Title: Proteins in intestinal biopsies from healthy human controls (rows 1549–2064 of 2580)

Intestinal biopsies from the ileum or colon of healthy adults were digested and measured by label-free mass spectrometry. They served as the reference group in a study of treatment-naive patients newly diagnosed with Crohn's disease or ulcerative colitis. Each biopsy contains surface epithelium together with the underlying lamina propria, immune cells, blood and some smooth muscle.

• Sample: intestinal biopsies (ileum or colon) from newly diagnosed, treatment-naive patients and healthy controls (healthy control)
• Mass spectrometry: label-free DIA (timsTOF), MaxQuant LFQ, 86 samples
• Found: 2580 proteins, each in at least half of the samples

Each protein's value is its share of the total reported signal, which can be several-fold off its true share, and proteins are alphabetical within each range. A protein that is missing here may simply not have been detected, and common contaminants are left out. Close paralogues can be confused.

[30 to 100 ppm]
Aladin (AAAS); 4-aminobutyrate aminotransferase, mitochondrial (ABAT); Multidrug resistance-associated protein 1 (ABCC1); ATP-binding cassette sub-family D member 1 (ABCD1); ATP-binding cassette sub-family D member 3 (ABCD3); ATP-binding cassette sub-family F member 2 (ABCF2); ATP-binding cassette sub-family F member 3 (ABCF3); Broad substrate specificity ATP-binding cassette transporter ABCG2 (ABCG2).
Angiotensin-converting enzyme 2 (ACE2); Cytosolic acyl coenzyme A thioester hydrolase (ACOT7); Peroxisomal acyl-coenzyme A oxidase 2 (ACOX2); Peroxisomal acyl-coenzyme A oxidase 3 (ACOX3); Low molecular weight phosphotyrosine protein phosphatase (ACP1); Medium-chain acyl-CoA ligase ACSF2, mitochondrial (ACSF2); Acetyl-coenzyme A synthetase 2-like, mitochondrial (ACSS1); Beta-centractin (ACTR1B).
Adenylosuccinate synthetase isozyme 2 (ADSS2); Arf-GAP with GTPase, ANK repeat and PH domain-containing protein 1 (AGAP1); Protein argonaute-2 (AGO2); Protein argonaute-3 (AGO3); S-adenosylhomocysteine hydrolase-like protein 1 (AHCYL1); Aminoacyl tRNA synthase complex-interacting multifunctional protein 1 (AIMP1); AH receptor-interacting protein (AIP); A-kinase anchor protein 1, mitochondrial (AKAP1).
A-kinase anchor protein 8 (AKAP8); Succinate-semialdehyde dehydrogenase, mitochondrial (ALDH5A1); Fructose-bisphosphate aldolase C (ALDOC); Polyunsaturated fatty acid lipoxygenase ALOX15 (ALOX15); Polyunsaturated fatty acid 5-lipoxygenase (ALOX5); N-acetylglucosamine-6-phosphate deacetylase (AMDHD2); Ankyrin-1 (ANK1); Annexin A13 (ANXA13).
AP-3 complex subunit beta-1 (AP3B1); AP-5 complex subunit zeta-1 (AP5Z1); DNA repair nuclease/redox regulator APEX1 (APEX1); Apoptosis inhibitor 5 (API5); ADP-ribosylation factor GTPase-activating protein 3 (ARFGAP3); Arfaptin-1 (ARFIP1); Rho guanine nucleotide exchange factor 16 (ARHGEF16); Rho guanine nucleotide exchange factor 5 (ARHGEF5).
Actin-related protein 2/3 complex subunit 1A (ARPC1A); Arylsulfatase L (ARSL); Acid ceramidase (ASAH1); Activating signal cointegrator 1 complex subunit 3 (ASCC3); Argininosuccinate synthase (ASS1); ATP synthase F(0) complex subunit e, mitochondrial (ATP5ME); V-type proton ATPase 116 kDa subunit a 1 (ATP6V0A1); Methylglutaconyl-CoA hydratase, mitochondrial (AUH).
Acetylgalactosaminyl-O-glycosyl-glycoprotein beta-1,3-N-acetylglucosaminyltransferase (B3GNT6); BRISC and BRCA1-A complex member 2 (BABAM2); Brain acid soluble protein 1 (BASP1); Pre-mRNA-splicing factor SPF27 (BCAS2); Branched-chain alpha-ketoacid dehydrogenase kinase (BCKDK); Bcl-2-like protein 15 (BCL2L15); BH3-interacting domain death agonist (BID); Dual E2 ubiquitin-conjugating enzyme/E3 ubiquitin-protein ligase BIRC6 (BIRC6).
3'(2'),5'-bisphosphate nucleotidase 1 (BPNT1); Mitotic checkpoint protein BUB3 (BUB3); Uncharacterized protein C11orf98 (C11orf98); Uncharacterized protein C2orf72 (C2orf72); Complement component C8 gamma chain (C8G); UPF0598 protein C8orf82 (C8orf82); Complement component C9 (C9); Carbonic anhydrase 9 (CA9).
Calpain-2 catalytic subunit (CAPN2); Caprin-1 (CAPRIN1); Calcium-regulated heat-stable protein 1 (CARHSP1); Calpastatin (CAST); T-complex protein 1 subunit delta (CCT4); Endosialin (CD248); CD99 antigen (CD99); Serine/threonine-protein kinase MRCK gamma (CDC42BPG).
Parafibromin (CDC73); Phosphatidate cytidylyltransferase 2 (CDS2); Liver carboxylesterase 1 (CES1); Calcium homeostasis endoplasmic reticulum protein (CHERP); Charged multivesicular body protein 2a (CHMP2A); Calcineurin B homologous protein 2 (CHP2); Chromatin target of PRMT1 protein (CHTOP); Anamorsin (CIAPIN1).
Chloride channel protein 2 (CLCN2); Chloride intracellular channel protein 5 (CLIC5); Putative lipid scramblase CLPTM1 (CLPTM1); Clathrin light chain A (CLTA); Citramalyl-CoA lyase, mitochondrial (CLYBL); UMP-CMP kinase (CMPK1); Metal transporter CNNM3 (CNNM3); Conserved oligomeric Golgi complex subunit 4 (COG4).
Conserved oligomeric Golgi complex subunit 7 (COG7); Conserved oligomeric Golgi complex subunit 8 (COG8); Collagen alpha-1(VII) chain (COL7A1); Coatomer subunit zeta-1 (COPZ1); NADPH-dependent 3-demethoxyubiquinone 3-hydroxylase, mitochondrial (COQ7); Atypical kinase COQ8A, mitochondrial (COQ8A); Coronin-7 (CORO7); Ceruloplasmin (CP).
Carboxypeptidase D (CPD); Carboxypeptidase E (CPE); Cleavage and polyadenylation specificity factor subunit 1 (CPSF1); Rootletin (CROCC); Beta/gamma crystallin domain-containing protein 1 (CRYBG1); Lambda-crystallin homolog (CRYL1); Tyrosine-protein kinase CSK (CSK); C-terminal-binding protein 2 (CTBP2).
Procathepsin L (CTSL); Cubilin (CUBN); Cytochrome P450 3A5 (CYP3A5); Cytochrome P450 4F2 (CYP4F2); D-2-hydroxyglutarate dehydrogenase, mitochondrial (D2HGDH); Dynactin subunit 1 (DCTN1); Putative hydrolase DDAH2 (DDAH2); Aromatic-L-amino-acid decarboxylase (DDC).
Nucleolar RNA helicase 2 (DDX21); Probable ATP-dependent RNA helicase DDX6 (DDX6); Peroxisomal 2,4-dienoyl-CoA reductase [(3E)-enoyl-CoA-producing] (DECR2); Diacylglycerol kinase theta (DGKQ); Dehydrogenase/reductase SDR family member 4 (DHRS4); Probable ATP-dependent RNA helicase DHX37 (DHX37); Pre-mRNA-splicing factor ATP-dependent RNA helicase PRP16 (DHX38); Protein diaphanous homolog 1 (DIAPH1).
Dihydrolipoyllysine-residue acetyltransferase component of pyruvate dehydrogenase complex, mitochondrial (DLAT); Dystrophin (DMD); Dynein axonemal assembly factor 5 (DNAAF5); DnaJ homolog subfamily B member 12 (DNAJB12); Dynamin-1-like protein (DNM1L); Dedicator of cytokinesis protein 6 (DOCK6); Dipeptidyl peptidase 3 (DPP3); Dipeptidyl peptidase 2 (DPP7).
Thymidylate kinase (DTYMK); Deoxyuridine 5'-triphosphate nucleotidohydrolase, mitochondrial (DUT); Enoyl-CoA hydratase, mitochondrial (ECHS1); Evolutionarily conserved signaling intermediate in Toll pathway, mitochondrial (ECSIT); Enhancer of mRNA-decapping protein 4 (EDC4); EH domain-binding protein 1-like protein 1 (EHBP1L1); Eukaryotic translation initiation factor 3 subunit C (EIF3C); Eukaryotic translation initiation factor 3 subunit F (EIF3F).
Eukaryotic translation initiation factor 3 subunit K (EIF3K); Eukaryotic translation initiation factor 4 gamma 3 (EIF4G3); Engulfment and cell motility protein 1 (ELMO1); Endonuclease G, mitochondrial (ENDOG); Band 4.1-like protein 1 (EPB41L1); Epoxide hydrolase 1 (EPHX1); EPM2A-interacting protein 1 (EPM2AIP1); Epidermal growth factor receptor kinase substrate 8 (EPS8).
Endoplasmic reticulum-Golgi intermediate compartment protein 1 (ERGIC1); Epithelial splicing regulatory protein 2 (ESRP2); Extended synaptotagmin-1 (ESYT1); Electron transfer flavoprotein subunit beta (ETFB); Ena/VASP-like protein (EVL); Exocyst complex component 4 (EXOC4); Exocyst complex component 8 (EXOC8); Exosome complex component MTR3 (EXOSC6).
Fatty-acid amide hydrolase 1 (FAAH); Protein FAM83E (FAM83E); Protein FAM98B (FAM98B); Protein FAM98C (FAM98C); F-box/LRR-repeat protein 8 (FBXL8); Squalene synthase (FDFT1); Fibrinogen gamma chain (FGG); Peptidyl-prolyl cis-trans isomerase FKBP10 (FKBP10).
Peptidyl-prolyl cis-trans isomerase FKBP4 (FKBP4); FERM domain-containing protein 8 (FRMD8); Frataxin, mitochondrial (FXN); Ras GTPase-activating protein-binding protein 2 (G3BP2); Glycine--tRNA ligase (GARS1); Trifunctional purine biosynthetic protein adenosine-3 (GART); Transcriptional repressor p66-alpha (GATAD2A); Non-lysosomal glucosylceramidase (GBA2).
GTP cyclohydrolase 1 feedback regulatory protein (GCHFR); ATPase GET3 (GET3); GDP-L-fucose synthase (GFUS); Putative glutathione hydrolase 3 proenzyme (GGT3P); GH3 domain-containing protein (GHDC); GTPase IMAP family member 4 (GIMAP4); Glutaredoxin-1 (GLRX); Glutaminase kidney isoform, mitochondrial (GLS).
Guanine nucleotide-binding protein subunit alpha-11 (GNA11); Guanine nucleotide-binding protein G(i) subunit alpha-1 (GNAI1); Guanine nucleotide-binding protein G(I)/G(S)/G(T) subunit beta-2 (GNB2); Guanine nucleotide-binding protein-like 1 (GNL1); Golgi integral membrane protein 4 (GOLIM4); Golgi SNAP receptor complex member 1 (GOSR1); Glyoxylate reductase/hydroxypyruvate reductase (GRHPR); GRIP1-associated protein 1 (GRIPAP1).
Beta-adrenergic receptor kinase 1 (GRK2); Glycogenin-1 (GYG1); Histone H1.0 (H1-0); Histone H2B type 1-O (H2BC17); Host cell factor 1 (HCFC1); Hematopoietic lineage cell-specific protein (HCLS1); Histone deacetylase 2 (HDAC2); 3-hydroxyisobutyryl-CoA hydrolase, mitochondrial (HIBCH).
Hypoxia-inducible factor 1-alpha inhibitor (HIF1AN); HIG1 domain family member 1A, mitochondrial (HIGD1A); Hexokinase HKDC1 (HKDC1); HLA class II histocompatibility antigen, DR alpha chain (HLA-DRA); High mobility group protein B1 (HMGB1); Heterogeneous nuclear ribonucleoprotein A/B (HNRNPAB); Haptoglobin (HP); BLOC-2 complex member HPS6 (HPS6).
Histidine-rich glycoprotein (HRG); Estradiol 17-beta-dehydrogenase 11 (HSD17B11); Very-long-chain 3-oxoacyl-CoA reductase (HSD17B12); Heat shock factor protein 1 (HSF1); Heat shock 70 kDa protein 12A (HSPA12A); Heat shock-related 70 kDa protein 2 (HSPA2); Heat shock 70 kDa protein 4 (HSPA4); Serine protease HTRA2, mitochondrial (HTRA2).
Intercellular adhesion molecule 1 (ICAM1); ICOS ligand (ICOSLG); Immunoglobulin-binding protein 1 (IGBP1); Immunoglobulin superfamily DCC subclass member 4 (IGDCC4); Immunoglobulin heavy constant gamma 2 (IGHG2); Immunoglobulin heavy variable 6-1 (IGHV6-1); Immunoglobulin lambda constant 2 (IGLC2); Integrator complex subunit 6 (INTS6).
Interferon-stimulated gene 20 kDa protein (ISG20); IST1 homolog (IST1); E3 ubiquitin-protein ligase Itchy homolog (ITCH); Integrin alpha-7 (ITGA7); Integrin alpha-E (ITGAE); Integrin alpha-L (ITGAL); Inter-alpha-trypsin inhibitor heavy chain H1 (ITIH1); Isovaleryl-CoA dehydrogenase, mitochondrial (IVD).
Jupiter microtubule associated homolog 2 (JPT2); Kelch-like ECH-associated protein 1 (KEAP1); KH domain-containing, RNA-binding, signal transduction-associated protein 1 (KHDRBS1); Ketohexokinase (KHK); Kallikrein-1 (KLK1); Kynurenine--oxoglutarate transaminase 3 (KYAT3); Laminin subunit beta-3 (LAMB3); Leucine--tRNA ligase, mitochondrial (LARS2).
L-lactate dehydrogenase B chain (LDHB); Leukocyte receptor cluster member 9 (LENG9); Protein ERGIC-53 (LMAN1); LIM domain only protein 7 (LMO7); Leiomodin-1 (LMOD1); Endoplasmic reticulum junction formation protein lunapark (LNPK); Lon protease homolog, mitochondrial (LONP1); Leucine-rich repeat and calponin homology domain-containing protein 4 (LRCH4).
Leucine-rich repeat-containing protein 1 (LRRC1); U6 snRNA-associated Sm-like protein LSm3 (LSM3); Cation-dependent mannose-6-phosphate receptor (M6PR); Microtubule-actin cross-linking factor 1, isoforms 1/2/3/4/5 (MACF1); Mucosal addressin cell adhesion molecule 1 (MADCAM1); Melanoma-associated antigen D2 (MAGED2); Protein mago nashi homolog 2 (MAGOHB); Mitochondrial assembly of ribosomal large subunit protein 1 (MALSU1).
Microtubule-associated protein 1S (MAP1S); Methionine--tRNA ligase, cytoplasmic (MARS1); S-adenosylmethionine synthase isoform type-2 (MAT2A); Matrilin-2 (MATN2); Acyl-coenzyme A thioesterase MBLAC2 (MBLAC2); Malonyl-CoA-acyl carrier protein transacylase, mitochondrial (MCAT); Methylcrotonoyl-CoA carboxylase subunit alpha, mitochondrial (MCCC1); DNA replication licensing factor MCM6 (MCM6).
Methyl-CpG-binding protein 2 (MECP2); GATOR2 complex protein MIOS (MIOS); Uncharacterized protein MISP3 (MISP3); 72 kDa type IV collagenase (MMP2); Multimerin-2 (MMRN2); Helicase MOV-10 (MOV10); Myeloperoxidase (MPO); 55 kDa erythrocyte membrane protein (MPP1).
Methylthioribose-1-phosphate isomerase (MRI1); Maestro heat-like repeat-containing protein family member 1 (MROH1); Large ribosomal subunit protein bL12m (MRPL12); Large ribosomal subunit protein uL13m (MRPL13); Large ribosomal subunit protein uL22m (MRPL22); Large ribosomal subunit protein bL27m (MRPL27); Large ribosomal subunit protein mL40 (MRPL40); Large ribosomal subunit protein mL41 (MRPL41).
Large ribosomal subunit protein mL51 (MRPL51); Small ribosomal subunit protein uS15m (MRPS15); Small ribosomal subunit protein bS16m (MRPS16); Small ribosomal subunit protein mS27 (MRPS27); Small ribosomal subunit protein bS1m (MRPS28); Small ribosomal subunit protein mS34 (MRPS34); Small ribosomal subunit protein uS5m (MRPS5); Small ribosomal subunit protein uS9m (MRPS9).
Macrophage-stimulating protein receptor (MST1R); Microsomal triglyceride transfer protein large subunit (MTTP); Mucin-13 (MUC13); Mucin-4 (MUC4); Mucin-5B (MUC5B); Myosin-2 (MYH2); Unconventional myosin-Ie (MYO1E); Nascent polypeptide-associated complex subunit alpha, muscle-specific form (NACA).
NEDD8-activating enzyme E1 regulatory subunit (NAE1); Alpha-soluble NSF attachment protein (NAPA); Neurobeachin-like protein 2 (NBEAL2); NADH dehydrogenase [ubiquinone] 1 alpha subcomplex subunit 9, mitochondrial (NDUFA9); NADH dehydrogenase [ubiquinone] 1 beta subcomplex subunit 9 (NDUFB9); Sialidase-1 (NEU1); Neurofascin (NFASC); Nuclear factor NF-kappa-B p105 subunit (NFKB1).
Nuclear factor NF-kappa-B p100 subunit (NFKB2); NLR family member X1 (NLRX1); Vesicle-fusing ATPase (NSF); 5'(3')-deoxyribonucleotidase, cytosolic type (NT5C); Uridine diphosphate glucose pyrophosphatase NUDT14 (NUDT14); Tudor-interacting repair regulator protein (NUDT16L1); Nuclear pore complex protein Nup107 (NUP107); Nuclear pore complex protein Nup160 (NUP160).
Nuclear pore complex protein Nup205 (NUP205); Nucleoporin Nup37 (NUP37); Nuclear pore complex protein Nup85 (NUP85); Nuclear pore complex protein Nup98-Nup96 (NUP98); 2'-5'-oligoadenylate synthase-like protein (OASL); UDP-N-acetylglucosamine--peptide N-acetylglucosaminyltransferase 110 kDa subunit (OGT); Oxysterol-binding protein 1 (OSBP); Oxysterol-binding protein-related protein 1 (OSBPL1A).
tRNA N6-adenosine threonylcarbamoyltransferase (OSGEP); Platelet-activating factor acetylhydrolase 2, cytoplasmic (PAFAH2); Serine/threonine-protein kinase PAK 4 (PAK4); Paralemmin-1 (PALM); Probable proline--tRNA ligase, mitochondrial (PARS2); Phosphoenolpyruvate carboxykinase, cytosolic [GTP] (PCK1); Ethanolamine-phosphate cytidylyltransferase (PCYT2); Protein RRP5 homolog (PDCD11).
Programmed cell death protein 6 (PDCD6); Protein disulfide-isomerase A2 (PDIA2); PDZ and LIM domain protein 4 (PDLIM4); 6-phosphofructo-2-kinase/fructose-2,6-bisphosphatase 2 (PFKFB2); Phosphoacetylglucosamine mutase (PGM3); Phosphatidylinositol 4-kinase type 2-alpha (PI4K2A); Piezo-type mechanosensitive ion channel component 1 (PIEZO1); Polymeric immunoglobulin receptor (PIGR).
Presequence protease, mitochondrial (PITRM1); Pyruvate kinase PKLR (PKLR); Serine/threonine-protein kinase N1 (PKN1); 1-phosphatidylinositol 4,5-bisphosphate phosphodiesterase delta-3 (PLCD3); Procollagen-lysine,2-oxoglutarate 5-dioxygenase 1 (PLOD1); Mitochondrial-processing peptidase subunit beta (PMPCB); Phosphomevalonate kinase (PMVK); Polyribonucleotide nucleotidyltransferase 1, mitochondrial (PNPT1).
Pogo transposable element with ZNF domain (POGZ); DNA polymerase delta subunit 2 (POLD2); DNA-directed RNA polymerases I, II, and III subunit RPABC1 (POLR2E); Protein phosphatase 1F (PPM1F); Protein phosphatase 1 regulatory subunit 1B (PPP1R1B); Serine/threonine-protein phosphatase 2B catalytic subunit beta isoform (PPP3CB); Serine/threonine-protein phosphatase 4 catalytic subunit (PPP4C); Serine/threonine-protein phosphatase 6 regulatory subunit 2 (PPP6R2).
Lysosomal Pro-X carboxypeptidase (PRCP); 5'-AMP-activated protein kinase catalytic subunit alpha-1 (PRKAA1); 5'-AMP-activated protein kinase subunit gamma-1 (PRKAG1); Protein arginine N-methyltransferase 5 (PRMT5); Proline dehydrogenase 1, mitochondrial (PRODH); Pre-mRNA-processing factor 19 (PRPF19); Phosphoribosyl pyrophosphate synthase-associated protein 1 (PRPSAP1); Protein PRRC2A (PRRC2A).
Trypsin-2 (PRSS2); Proteasome subunit alpha type-4 (PSMA4); Proteasome subunit alpha type-7 (PSMA7); Proteasome subunit beta type-5 (PSMB5); 26S proteasome non-ATPase regulatory subunit 2 (PSMD2); 26S proteasome non-ATPase regulatory subunit 4 (PSMD4); Parathymosin (PTMS); Tyrosine-protein phosphatase non-receptor type 11 (PTPN11).
Tyrosine-protein phosphatase non-receptor type 6 (PTPN6); Receptor-type tyrosine-protein phosphatase kappa (PTPRK); Pumilio homolog 1 (PUM1); Pseudouridylate synthase 1 homolog (PUS1); Partner of Y14 and mago (PYM1); Peptide YY (PYY); Ras-related protein Rab-21 (RAB21); Ras-related protein Rab-27A (RAB27A).
Ras-related protein Rab-3D (RAB3D); Ras-related protein Rab-4A (RAB4A); Rab GTPase-binding effector protein 2 (RABEP2); Rab-like protein 6 (RABL6); Double-strand-break repair protein rad21 homolog (RAD21); Ran-binding protein 3 (RANBP3); Ran GTPase-activating protein 1 (RANGAP1); RNA-binding protein 10 (RBM10).
RNA-binding protein 15 (RBM15); RNA-binding protein 25 (RBM25); RNA-binding protein 7 (RBM7); RNA-binding protein 8A (RBM8A); Regulator of chromosome condensation (RCC1); RNA 3'-terminal phosphate cyclase-like protein (RCL1); Retinol dehydrogenase 10 (RDH10); Retinol dehydrogenase 13 (RDH13).
Regenerating islet-derived protein 4 (REG4); Reticulophagy regulator 3 (RETREG3); MHC class II regulatory factor RFX1 (RFX1); Regulator of G-protein signaling 19 (RGS19); Chaperone Ric-8A (RIC8A); 2-iminobutanoate/2-iminopropanoate deaminase (RIDA); Ribonuclease H2 subunit C (RNASEH2C); E3 ubiquitin-protein ligase RNF5 (RNF5).
RNA-binding protein RO60 (RO60); Rho-associated protein kinase 2 (ROCK2); Large ribosomal subunit protein eL27 (RPL27); Large ribosomal subunit protein uL29 (RPL35); Ras-related protein R-Ras (RRAS); RRP12-like protein (RRP12); RNA 3'-terminal phosphate cyclase (RTCA); RuvB-like 1 (RUVBL1).
RWD domain-containing protein 4 (RWDD4); Protein S100-A10 (S100A10); Protein S100-A9 (S100A9); Serine--tRNA ligase, cytoplasmic (SARS1); Myotubularin-related protein 5 (SBF1); Protein transport protein Sec24B (SEC24B); Protein transport protein Sec31A (SEC31A); Protein transport protein Sec61 subunit alpha isoform 1 (SEC61A1).
Protein transport protein Sec61 subunit beta (SEC61B); Translocation protein SEC63 homolog (SEC63); Septin-8 (SEPTIN8); Septin-9 (SEPTIN9); Alpha-1-antitrypsin (SERPINA1); Alpha-1-antichymotrypsin (SERPINA3); Serpin B9 (SERPINB9); Antithrombin-III (SERPINC1).
Serpin H1 (SERPINH1); Splicing factor 3B subunit 2 (SF3B2); Sideroflexin-1 (SFXN1); Sideroflexin-4 (SFXN4); Single Ig IL-1-related receptor (SIGIRR); Signal-induced proliferation-associated protein 1 (SIPA1); Mitochondrial adenyl nucleotide antiporter SLC25A24 (SLC25A24); Long-chain fatty acid transport protein 1 (SLC27A1).
Solute carrier family 2, facilitated glucose transporter member 1 (SLC2A1); Choline transporter-like protein 1 (SLC44A1); Stromal membrane-associated protein 1 (SMAP1); SWI/SNF-related matrix-associated actin-dependent regulator of chromatin subfamily A member 5 (SMARCA5); Structural maintenance of chromosomes flexible hinge domain-containing protein 1 (SMCHD1); Sphingomyelin phosphodiesterase 3 (SMPD3); U2 small nuclear ribonucleoprotein A' (SNRPA1); Sorting nexin-27 (SNX27).
Superoxide dismutase [Cu-Zn] (SOD1); Sorbitol dehydrogenase (SORD); Ankyrin repeat domain-containing protein SOWAHC (SOWAHC); Spectrin alpha chain, erythrocytic 1 (SPTA1); Serine palmitoyltransferase 2 (SPTLC2); Signal recognition particle 19 kDa protein (SRP19); Single-stranded DNA-binding protein, mitochondrial (SSBP1); FACT complex subunit SSRP1 (SSRP1).
Signal transducer and activator of transcription 3 (STAT3); Signal transducer and activator of transcription 6 (STAT6); Stress-induced-phosphoprotein 1 (STIP1); Serine/threonine-protein kinase 11-interacting protein (STK11IP); Serine/threonine-protein kinase 24 (STK24); Serine/threonine-protein kinase 4 (STK4); Stathmin (STMN1); Striatin-3 (STRN3).
Dolichyl-diphosphooligosaccharide--protein glycosyltransferase subunit STT3A (STT3A); Syntaxin-16 (STX16); Syntaxin-4 (STX4); Syntaxin-binding protein 2 (STXBP2); Succinate--CoA ligase [ADP/GDP-forming] subunit alpha, mitochondrial (SUCLG1); Sulfotransferase 1A4 (SULT1A4); Tyrosine-protein kinase SYK (SYK); Synemin (SYNM).
TATA-binding protein-associated factor 2N (TAF15); Tubulin-specific chaperone C (TBCC); Tubulin-specific chaperone D (TBCD); Transducin beta-like protein 2 (TBL2); Transferrin receptor protein 1 (TFRC); Transforming growth factor beta-1-induced transcript 1 protein (TGFB1I1); TIP41-like protein (TIPRL); Voltage-gated chloride channel TMC4 (TMC4).
Transmembrane emp24 domain-containing protein 7 (TMED7); Transmembrane emp24 domain-containing protein 9 (TMED9); Trimethyllysine dioxygenase, mitochondrial (TMLHE); Tumor necrosis factor alpha-induced protein 2 (TNFAIP2); Transportin-3 (TNPO3); Tensin-3 (TNS3); TOM1-like protein 2 (TOM1L2); Torsin-4A (TOR4A).
Quinone oxidoreductase PIG3 (TP53I3); Trophoblast glycoprotein (TPBG); Tumor protein D54 (TPD52L2); TraB domain-containing protein (TRABD); Trafficking protein particle complex subunit 1 (TRAPPC1); TRIO and F-actin-binding protein (TRIOBP); tRNA (adenine(58)-N(1))-methyltransferase non-catalytic subunit TRM6 (TRMT6); Transthyretin (TTR).
Tubulin beta-3 chain (TUBB3); Thioredoxin domain-containing protein 11 (TXNDC11); Thioredoxin domain-containing protein 17 (TXNDC17); Thioredoxin-like protein 1 (TXNL1); U2 snRNP-associated SURP motif-containing protein (U2SURP); Ubiquitin-like modifier-activating enzyme 5 (UBA5); Ubiquitin-conjugating enzyme E2 D3 (UBE2D3); NEDD8-conjugating enzyme Ubc12 (UBE2M).
E3 ubiquitin-protein ligase UBR2 (UBR2); UBX domain-containing protein 1 (UBXN1); UTP--glucose-1-phosphate uridylyltransferase (UGP2); UDP-glucuronosyltransferase 2A3 (UGT2A3); Protein unc-45 homolog A (UNC45A); Ubiquitin carboxyl-terminal hydrolase 14 (USP14); Ubiquitin carboxyl-terminal hydrolase 19 (USP19); Ubiquitin carboxyl-terminal hydrolase 24 (USP24).
Ubiquitin carboxyl-terminal hydrolase 7 (USP7); Utrophin (UTRN); Vesicle-associated membrane protein 3 (VAMP3); Intermembrane lipid transfer protein VPS13A (VPS13A); Vacuolar protein sorting-associated protein 18 homolog (VPS18); Vacuolar protein sorting-associated protein 26C (VPS26C); Vacuolar protein sorting-associated protein 29 (VPS29); Vacuolar protein sorting-associated protein 33A (VPS33A).
Vacuolar protein sorting-associated protein 37C (VPS37C); Vacuolar protein sorting-associated protein 45 (VPS45); Vacuolar protein sorting-associated protein 52 homolog (VPS52); Actin-binding protein WASF2 (WASF2); WD repeat-containing protein 11 (WDR11); Ribosome biogenesis protein WDR12 (WDR12); WD repeat-containing protein 48 (WDR48); WD repeat-containing protein 81 (WDR81).
Pre-mRNA-splicing factor SYF1 (XAB2); Xanthine dehydrogenase/oxidase (XDH); Xaa-Pro aminopeptidase 1 (XPNPEP1); 5'-3' exoribonuclease 1 (XRN1).